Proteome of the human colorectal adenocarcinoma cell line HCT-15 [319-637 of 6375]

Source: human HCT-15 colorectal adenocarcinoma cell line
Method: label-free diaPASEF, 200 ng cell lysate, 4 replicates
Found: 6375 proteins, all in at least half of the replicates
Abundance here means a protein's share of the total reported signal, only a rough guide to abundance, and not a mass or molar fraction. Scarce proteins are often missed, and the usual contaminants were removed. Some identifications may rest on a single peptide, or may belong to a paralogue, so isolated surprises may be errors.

319. SUB1 (Activated RNA polymerase II transcriptional coactivator p15)  0.067%
320. SDF2L1 (Stromal cell-derived factor 2-like protein 1)  0.067%
321. CLNS1A (Methylosome subunit pICln)  0.067%
322. CBX5 (Chromobox protein homolog 5)  0.067%
323. GNG10 (Guanine nucleotide-binding protein G(I)/G(S)/G(O) subunit gamma-10)  0.067%
324. VAPA (Vesicle-associated membrane protein-associated protein A)  0.067%
325. HCFC1 (Host cell factor 1)  0.067%
326. UFM1 (Ubiquitin-fold modifier 1)  0.067%
327. NDUFA2 (NADH dehydrogenase [ubiquinone] 1 alpha subcomplex subunit 2)  0.066%
328. LGALS3BP (Galectin-3-binding protein)  0.066%
329. MRPL12 (Large ribosomal subunit protein bL12m)  0.066%
330. PSMC3 (26S proteasome regulatory subunit 6A)  0.066%
331. UBE2V2 (Ubiquitin-conjugating enzyme E2 variant 2)  0.066%
332. CNPY2 (Protein canopy homolog 2)  0.066%
333. LDHB (L-lactate dehydrogenase B chain)  0.065%
334. UQCRFS1 (Cytochrome b-c1 complex subunit Rieske, mitochondrial)  0.065%
335. LYPLA2 (Acyl-protein thioesterase 2)  0.064%
336. ARPP19 (cAMP-regulated phosphoprotein 19)  0.064%
337. TRAPPC3 (Trafficking protein particle complex subunit 3)  0.064%
338. LIMA1 (LIM domain and actin-binding protein 1)  0.064%
339. EIF3J (Eukaryotic translation initiation factor 3 subunit J)  0.063%
340. ANXA7 (Annexin A7)  0.063%
341. TCEA1 (Transcription elongation factor A protein 1)  0.063%
342. OCIAD1 (OCIA domain-containing protein 1)  0.063%
343. POLR1D (DNA-directed RNA polymerases I and III subunit RPAC2)  0.062%
344. NDUFS8 (NADH dehydrogenase [ubiquinone] iron-sulfur protein 8, mitochondrial)  0.062%
345. HGS (Hepatocyte growth factor-regulated tyrosine kinase substrate)  0.062%
346. CHRAC1 (Chromatin accessibility complex protein 1)  0.062%
347. STOML2 (Stomatin-like protein 2, mitochondrial)  0.061%
348. LSM3 (U6 snRNA-associated Sm-like protein LSm3)  0.061%
349. MRPL53 (Large ribosomal subunit protein mL53)  0.061%
350. RPL26 (Large ribosomal subunit protein uL24)  0.061%
351. GTF2A1 (Transcription initiation factor IIA subunit 1)  0.061%
352. CHERP (Calcium homeostasis endoplasmic reticulum protein)  0.061%
353. UBXN1 (UBX domain-containing protein 1)  0.061%
354. LSM4 (U6 snRNA-associated Sm-like protein LSm4)  0.061%
355. NUP50 (Nuclear pore complex protein Nup50)  0.061%
356. CDV3 (Protein CDV3 homolog)  0.061%
357. RPS18 (Small ribosomal subunit protein uS13)  0.061%
358. LRRC59 (Leucine-rich repeat-containing protein 59)  0.06%
359. CKS2 (Cyclin-dependent kinases regulatory subunit 2)  0.06%
360. UBE2C (Ubiquitin-conjugating enzyme E2 C)  0.06%
361. GINS3 (DNA replication complex GINS protein PSF3)  0.06%
362. FAM136A (Protein FAM136A)  0.06%
363. PLPBP (Pyridoxal phosphate homeostasis protein)  0.06%
364. CRKL (Crk-like protein)  0.06%
365. ZNF324/ZNF324B (Zinc finger protein 324A)  0.06%, found in 2 of 4
366. CD59 (CD59 glycoprotein)  0.059%
367. CHCHD3 (MICOS complex subunit MIC19)  0.059%
368. RPS20 (Small ribosomal subunit protein uS10)  0.059%
369. IL18 (Interleukin-18)  0.059%
370. CYC1 (Cytochrome c1, heme protein, mitochondrial)  0.059%
371. SSBP1 (Single-stranded DNA-binding protein, mitochondrial)  0.059%
372. CYCS (Cytochrome c)  0.059%
373. NUDCD2 (NudC domain-containing protein 2)  0.059%
374. H2AZ1/H2AZ2 (Histone H2A.Z)  0.059%
375. MTPN (Myotrophin)  0.059%
376. ANXA3 (Annexin A3)  0.059%
377. NUP62 (Nuclear pore glycoprotein p62)  0.058%
378. NUCB1 (Nucleobindin-1)  0.058%
379. HMGB2 (High mobility group protein B2)  0.058%
380. NAP1L1 (Nucleosome assembly protein 1-like 1)  0.057%
381. RBBP4 (Histone-binding protein RBBP4)  0.057%
382. CIAPIN1 (Anamorsin)  0.057%
383. PTGES3 (Prostaglandin E synthase 3)  0.057%
384. RRP15 (RRP15-like protein)  0.057%
385. ANXA11 (Annexin A11)  0.057%
386. SUGT1 (Protein SGT1 homolog)  0.057%
387. PEX14 (Peroxisomal membrane protein PEX14)  0.056%
388. HNRNPH3 (Heterogeneous nuclear ribonucleoprotein H3)  0.056%
389. UBE2H (Ubiquitin-conjugating enzyme E2 H)  0.056%
390. VTA1 (Vacuolar protein sorting-associated protein VTA1 homolog)  0.056%
391. HPCAL1 (Hippocalcin-like protein 1)  0.056%
392. HEXIM1 (Protein HEXIM1)  0.056%
393. ADIRF (Adipogenesis regulatory factor)  0.056%
394. RAD23A (UV excision repair protein RAD23 homolog A)  0.055%
395. COTL1 (Coactosin-like protein)  0.055%
396. SRSF6 (Serine/arginine-rich splicing factor 6)  0.055%
397. POMP (Proteasome maturation protein)  0.055%
398. ERH (Enhancer of rudimentary homolog)  0.055%
399. SMARCE1 (SWI/SNF-related matrix-associated actin-dependent regulator of chromatin subfamily E member 1)  0.055%
400. URM1 (Ubiquitin-related modifier 1)  0.055%
401. PTRHD1 (Putative peptidyl-tRNA hydrolase PTRHD1)  0.055%
402. MT-ATP8 (ATP synthase F(0) complex subunit 8)  0.055%
403. PNPO (Pyridoxine-5'-phosphate oxidase)  0.055%
404. BCL7A (B-cell CLL/lymphoma 7 protein family member A)  0.054%
405. GNS (N-acetylglucosamine-6-sulfatase)  0.054%
406. HLA-A (HLA class I histocompatibility antigen, A alpha chain)  0.054%
407. RPL4 (Large ribosomal subunit protein uL4)  0.054%
408. HEBP2 (Heme-binding protein 2)  0.054%
409. AKT1S1 (Proline-rich AKT1 substrate 1)  0.054%
410. PKM (Pyruvate kinase PKM)  0.054%
411. TXNDC5 (Thioredoxin domain-containing protein 5)  0.053%
412. NDUFA8 (NADH dehydrogenase [ubiquinone] 1 alpha subcomplex subunit 8)  0.053%
413. ALCAM (CD166 antigen)  0.053%
414. CDK2AP1 (Cyclin-dependent kinase 2-associated protein 1)  0.053%
415. TOMM22 (Mitochondrial import receptor subunit TOM22 homolog)  0.053%
416. SDF4 (45 kDa calcium-binding protein)  0.053%
417. ENSA (Alpha-endosulfine)  0.053%
418. KLC2 (Kinesin light chain 2)  0.053%
419. FLNA (Filamin-A)  0.053%
420. ATP5F1B (ATP synthase F(1) complex subunit beta, mitochondrial)  0.053%
421. NDUFAF2 (NADH dehydrogenase [ubiquinone] 1 alpha subcomplex assembly factor 2)  0.053%
422. DDA1 (DET1- and DDB1-associated protein 1)  0.053%
423. RPL7A (Large ribosomal subunit protein eL8)  0.052%
424. DIABLO (Diablo IAP-binding mitochondrial protein)  0.052%
425. PPIH (Peptidyl-prolyl cis-trans isomerase H)  0.052%
426. FKBP3 (Peptidyl-prolyl cis-trans isomerase FKBP3)  0.052%
427. UCHL5 (Ubiquitin carboxyl-terminal hydrolase isozyme L5)  0.052%
428. MBNL1 (Muscleblind-like protein 1)  0.052%
429. LIN7C (Protein lin-7 homolog C)  0.051%
430. TPM1 (Tropomyosin alpha-1 chain)  0.051%
431. SF3B4 (Splicing factor 3B subunit 4)  0.051%
432. SAP18 (Histone deacetylase complex subunit SAP18)  0.051%
433. RPRD1B (Regulation of nuclear pre-mRNA domain-containing protein 1B)  0.051%
434. SLC1A5 (Neutral amino acid transporter B(0))  0.051%
435. COX17 (Cytochrome c oxidase copper chaperone)  0.051%
436. RPL7 (Large ribosomal subunit protein uL30)  0.051%
437. VBP1 (Prefoldin subunit 3)  0.051%
438. SHTN1 (Shootin-1)  0.051%
439. COX4I1 (Cytochrome c oxidase subunit 4 isoform 1, mitochondrial)  0.051%
440. COMMD8 (COMM domain-containing protein 8)  0.05%
441. HYPK (Huntingtin-interacting protein K)  0.05%
442. TPP1 (Tripeptidyl-peptidase 1)  0.05%
443. ATP6V1G1 (V-type proton ATPase subunit G 1)  0.05%
444. GLRX5 (Glutaredoxin-related protein 5, mitochondrial)  0.05%
445. RPL18 (Large ribosomal subunit protein eL18)  0.05%
446. TES (Testin)  0.05%
447. TRIR (Telomerase RNA component interacting RNase)  0.05%
448. UBE2A (Ubiquitin-conjugating enzyme E2 A)  0.05%
449. AIMP2 (Aminoacyl tRNA synthase complex-interacting multifunctional protein 2)  0.049%
450. CCDC12 (Coiled-coil domain-containing protein 12)  0.049%
451. PGLS (6-phosphogluconolactonase)  0.049%
452. HLA-C (HLA class I histocompatibility antigen, C alpha chain)  0.049%
453. UCHL3 (Ubiquitin carboxyl-terminal hydrolase isozyme L3)  0.049%
454. PBDC1 (Protein PBDC1)  0.049%
455. MANF (Mesencephalic astrocyte-derived neurotrophic factor)  0.049%
456. MRPS6 (Small ribosomal subunit protein bS6m)  0.049%
457. STX7 (Syntaxin-7)  0.049%
458. CHCHD2 (Coiled-coil-helix-coiled-coil-helix domain-containing protein 2)  0.049%
459. CA2 (Carbonic anhydrase 2)  0.049%
460. RPS3 (Small ribosomal subunit protein uS3)  0.048%
461. SLIRP (SRA stem-loop-interacting RNA-binding protein, mitochondrial)  0.048%
462. SCARB2 (Lysosome membrane protein 2)  0.048%
463. HNRNPA1 (Heterogeneous nuclear ribonucleoprotein A1)  0.048%
464. EIF1B (Eukaryotic translation initiation factor 1b)  0.048%
465. OTUB1 (Ubiquitin thioesterase OTUB1)  0.048%
466. CHCHD4 (Mitochondrial intermembrane space import and assembly protein 40)  0.048%
467. PFDN4 (Prefoldin subunit 4)  0.047%
468. LDHA (L-lactate dehydrogenase A chain)  0.047%
469. SNRPGP15/SNRPG (Putative small nuclear ribonucleoprotein G-like protein 15)  0.047%
470. PDCD6IP (Programmed cell death 6-interacting protein)  0.047%
471. PGK1 (Phosphoglycerate kinase 1)  0.047%
472. RAN (GTP-binding nuclear protein Ran)  0.047%
473. EPS15L1 (Epidermal growth factor receptor substrate 15-like 1)  0.047%
474. RPS19 (Small ribosomal subunit protein eS19)  0.047%
475. MCRIP1 (Mapk-regulated corepressor-interacting protein 1)  0.046%
476. CHP1 (Calcineurin B homologous protein 1)  0.046%
477. NFYB (Nuclear transcription factor Y subunit beta)  0.046%
478. BCL10 (B-cell lymphoma/leukemia 10)  0.046%
479. RPL13 (Large ribosomal subunit protein eL13)  0.046%
480. RNF126 (E3 ubiquitin-protein ligase RNF126)  0.046%
481. RPL27 (Large ribosomal subunit protein eL27)  0.046%
482. PVR (Poliovirus receptor)  0.046%
483. BCL7C (B-cell CLL/lymphoma 7 protein family member C)  0.046%
484. LMNA (Prelamin-A/C)  0.045%
485. LMNB1 (Lamin-B1)  0.045%
486. SQSTM1 (Sequestosome-1)  0.045%
487. CALD1 (Caldesmon)  0.045%
488. UBE2G1 (Ubiquitin-conjugating enzyme E2 G1)  0.045%
489. SNRPC (U1 small nuclear ribonucleoprotein C)  0.045%
490. TXN2 (Thioredoxin, mitochondrial)  0.044%
491. AIMP1 (Aminoacyl tRNA synthase complex-interacting multifunctional protein 1)  0.044%
492. MLEC (Malectin)  0.044%
493. GSTP1 (Glutathione S-transferase P)  0.044%
494. TMOD3 (Tropomodulin-3)  0.044%
495. TCOF1 (Treacle protein)  0.044%
496. MCFD2 (Multiple coagulation factor deficiency protein 2)  0.044%
497. CCT8 (T-complex protein 1 subunit theta)  0.044%
498. RPL36 (Large ribosomal subunit protein eL36)  0.044%
499. POLR2I (DNA-directed RNA polymerase II subunit RPB9)  0.044%
500. CREB1 (Cyclic AMP-responsive element-binding protein 1)  0.043%
501. BCLAF1 (Bcl-2-associated transcription factor 1)  0.043%
502. MAPK1IP1L (MAPK-interacting and spindle-stabilizing protein-like)  0.043%
503. GOLM2 (Protein GOLM2)  0.043%
504. SRXN1 (Sulfiredoxin-1)  0.042%
505. ARFIP1 (Arfaptin-1)  0.042%
506. PSME2 (Proteasome activator complex subunit 2)  0.042%
507. CMC2 (COX assembly mitochondrial protein 2 homolog)  0.042%
508. IDH3A (Isocitrate dehydrogenase [NAD] subunit alpha, mitochondrial)  0.042%
509. HMGA1 (High mobility group protein HMG-I/HMG-Y)  0.042%
510. RPS14 (Small ribosomal subunit protein uS11)  0.042%
511. AK1 (Adenylate kinase isoenzyme 1)  0.042%
512. IMMT (MICOS complex subunit MIC60)  0.042%
513. NFU1 (NFU1 iron-sulfur cluster scaffold homolog, mitochondrial)  0.042%
514. GSTO1 (Glutathione S-transferase omega-1)  0.042%
515. BAG3 (BAG family molecular chaperone regulator 3)  0.042%
516. ARHGDIA (Rho GDP-dissociation inhibitor 1)  0.042%
517. APRT (Adenine phosphoribosyltransferase)  0.041%
518. SDHB (Succinate dehydrogenase [ubiquinone] iron-sulfur subunit, mitochondrial)  0.041%
519. HMGB1 (High mobility group protein B1)  0.041%
520. NCL (Nucleolin)  0.041%
521. SOD2 (Superoxide dismutase [Mn], mitochondrial)  0.041%
522. KPNA2 (Importin subunit alpha-1)  0.041%
523. COA6 (Cytochrome c oxidase assembly factor 6 homolog)  0.041%
524. TXLNA (Alpha-taxilin)  0.041%
525. SPINT1 (Kunitz-type protease inhibitor 1)  0.041%
526. KHDRBS1 (KH domain-containing, RNA-binding, signal transduction-associated protein 1)  0.041%
527. VAMP3 (Vesicle-associated membrane protein 3)  0.041%
528. ZPR1 (Zinc finger protein ZPR1)  0.041%
529. CETN2 (Centrin-2)  0.041%
530. GEMIN2 (Gem-associated protein 2)  0.04%
531. MIEN1 (Migration and invasion enhancer 1)  0.04%
532. TACC3 (Transforming acidic coiled-coil-containing protein 3)  0.04%
533. RPS6 (Small ribosomal subunit protein eS6)  0.04%
534. BOLA1 (BolA-like protein 1)  0.04%
535. PSME3 (Proteasome activator complex subunit 3)  0.04%
536. ETFA (Electron transfer flavoprotein subunit alpha, mitochondrial)  0.04%
537. LAMP1 (Lysosome-associated membrane glycoprotein 1)  0.04%
538. ATP1B3 (Sodium/potassium-transporting ATPase subunit beta-3)  0.04%
539. CPOX (Oxygen-dependent coproporphyrinogen-III oxidase, mitochondrial)  0.039%
540. SMAGP (Small cell adhesion glycoprotein)  0.039%
541. ATP6V1F (V-type proton ATPase subunit F)  0.039%
542. RPL17 (Large ribosomal subunit protein uL22)  0.039%
543. FKBP2 (Peptidyl-prolyl cis-trans isomerase FKBP2)  0.039%
544. UBL4A (Ubiquitin-like protein 4A)  0.039%
545. FAM3C (Protein FAM3C)  0.039%
546. PSMD9 (26S proteasome non-ATPase regulatory subunit 9)  0.039%
547. NDUFS3 (NADH dehydrogenase [ubiquinone] iron-sulfur protein 3, mitochondrial)  0.039%
548. SUMF2 (Inactive C-alpha-formylglycine-generating enzyme 2)  0.039%
549. UBE2K (Ubiquitin-conjugating enzyme E2 K)  0.039%
550. PPP3R1 (Calcineurin subunit B type 1)  0.039%
551. CCS (Copper chaperone for superoxide dismutase)  0.039%
552. PSMA1 (Proteasome subunit alpha type-1)  0.039%
553. SUMO2 (Small ubiquitin-related modifier 2)  0.039%
554. RPL12 (Large ribosomal subunit protein uL11)  0.039%
555. SMARCC1 (SWI/SNF complex subunit SMARCC1)  0.038%
556. NOL3 (Nucleolar protein 3)  0.038%
557. MAX (Protein max)  0.038%
558. RPL31 (Large ribosomal subunit protein eL31)  0.038%
559. NDUFAF3 (NADH dehydrogenase [ubiquinone] 1 alpha subcomplex assembly factor 3)  0.038%
560. HSBP1 (Heat shock factor-binding protein 1)  0.038%
561. MRPL43 (Large ribosomal subunit protein mL43)  0.038%
562. ACTN4 (Alpha-actinin-4)  0.038%
563. MRPS23 (Small ribosomal subunit protein mS23)  0.038%
564. TCEAL4 (Transcription elongation factor A protein-like 4)  0.038%
565. SRA1 (Steroid receptor RNA activator 1)  0.038%
566. M6PR (Cation-dependent mannose-6-phosphate receptor)  0.038%
567. RPS2 (Small ribosomal subunit protein uS5)  0.038%
568. SNX3 (Sorting nexin-3)  0.038%
569. NFYC (Nuclear transcription factor Y subunit gamma)  0.037%
570. ISCU (Iron-sulfur cluster assembly enzyme ISCU)  0.037%
571. BRK1 (Protein BRICK1)  0.037%
572. VAPB (Vesicle-associated membrane protein-associated protein B/C)  0.037%
573. TRIAP1 (TP53-regulated inhibitor of apoptosis 1)  0.037%
574. GMFB (Glia maturation factor beta)  0.037%
575. CCDC9 (Coiled-coil domain-containing protein 9)  0.037%
576. SOD1 (Superoxide dismutase [Cu-Zn])  0.037%
577. NDUFS6 (NADH dehydrogenase [ubiquinone] iron-sulfur protein 6, mitochondrial)  0.037%
578. GIGYF2 (GRB10-interacting GYF protein 2)  0.037%
579. ARGLU1 (Arginine and glutamate-rich protein 1)  0.037%
580. MRPL49 (Large ribosomal subunit protein mL49)  0.037%
581. MRPL54 (Large ribosomal subunit protein mL54)  0.036%
582. BTF3 (Transcription factor BTF3)  0.036%
583. SPINT2 (Kunitz-type protease inhibitor 2)  0.036%
584. TNFRSF18 (Tumor necrosis factor receptor superfamily member 18)  0.036%
585. NUMA1 (Nuclear mitotic apparatus protein 1)  0.036%
586. NAA10 (N-alpha-acetyltransferase 10)  0.036%
587. TOMM5 (Mitochondrial import receptor subunit TOM5 homolog)  0.036%
588. ETFB (Electron transfer flavoprotein subunit beta)  0.036%
589. TMUB1 (Transmembrane and ubiquitin-like domain-containing protein 1)  0.036%
590. G3BP2 (Ras GTPase-activating protein-binding protein 2)  0.036%
591. GFER (FAD-linked sulfhydryl oxidase ALR)  0.036%
592. C12orf57 (Protein C10)  0.036%
593. GOT1 (Aspartate aminotransferase, cytoplasmic)  0.036%
594. PPP4R2 (Serine/threonine-protein phosphatase 4 regulatory subunit 2)  0.036%
595. TERF2IP (Telomeric repeat-binding factor 2-interacting protein 1)  0.036%
596. ATP1A1 (Sodium/potassium-transporting ATPase subunit alpha-1)  0.036%
597. NDUFV3 (NADH dehydrogenase [ubiquinone] flavoprotein 3, mitochondrial)  0.036%
598. CD40 (Tumor necrosis factor receptor superfamily member 5)  0.035%
599. C1orf52 (UPF0690 protein C1orf52)  0.035%
600. DPY30 (Protein dpy-30 homolog)  0.035%
601. LSM8 (U6 snRNA-associated Sm-like protein LSm8)  0.035%
602. CD2BP2 (CD2 antigen cytoplasmic tail-binding protein 2)  0.035%
603. RNF181 (E3 ubiquitin-protein ligase RNF181)  0.035%
604. ARFIP2 (Arfaptin-2)  0.035%
605. TUBA4A (Tubulin alpha-4A chain)  0.035%
606. RAB11B (Ras-related protein Rab-11B)  0.035%
607. PSMD8 (26S proteasome non-ATPase regulatory subunit 8)  0.035%
608. COPE (Coatomer subunit epsilon)  0.035%
609. RAB10 (Ras-related protein Rab-10)  0.035%
610. TXLNG (Gamma-taxilin)  0.034%
611. LYPLA1 (Acyl-protein thioesterase 1)  0.034%
612. RPS11 (Small ribosomal subunit protein uS17)  0.034%
613. SAP30BP (SAP30-binding protein)  0.034%
614. MIA3 (Transport and Golgi organization protein 1 homolog)  0.034%
615. C9orf78 (Splicing factor C9orf78)  0.034%
616. TIMM9 (Mitochondrial import inner membrane translocase subunit Tim9)  0.034%
617. SH3GL1 (Endophilin-A2)  0.034%
618. MED10 (Mediator of RNA polymerase II transcription subunit 10)  0.034%
619. GATC (Glutamyl-tRNA(Gln) amidotransferase subunit C, mitochondrial)  0.034%
620. SYNCRIP (Heterogeneous nuclear ribonucleoprotein Q)  0.034%
621. RIDA (2-iminobutanoate/2-iminopropanoate deaminase)  0.034%
622. CS (Citrate synthase, mitochondrial)  0.034%
623. HNRNPC (Heterogeneous nuclear ribonucleoproteins C1/C2)  0.034%
624. LSM7 (U6 snRNA-associated Sm-like protein LSm7)  0.034%
625. FTL (Ferritin light chain)  0.034%
626. LRPAP1 (Alpha-2-macroglobulin receptor-associated protein)  0.034%
627. GINS2 (DNA replication complex GINS protein PSF2)  0.034%
628. CAPZA1 (F-actin-capping protein subunit alpha-1)  0.034%
629. DRAP1 (Dr1-associated corepressor)  0.033%
630. YWHAH (14-3-3 protein eta)  0.033%
631. ISG15 (Ubiquitin-like protein ISG15)  0.033%
632. RPL13A (Large ribosomal subunit protein uL13)  0.033%
633. NDUFA3 (NADH dehydrogenase [ubiquinone] 1 alpha subcomplex subunit 3)  0.033%
634. SRSF11 (Serine/arginine-rich splicing factor 11)  0.033%
635. SF3A3 (Splicing factor 3A subunit 3)  0.033%
636. POLR2D (DNA-directed RNA polymerase II subunit RPB4)  0.033%
637. NDUFAB1 (Acyl carrier protein, mitochondrial)  0.033%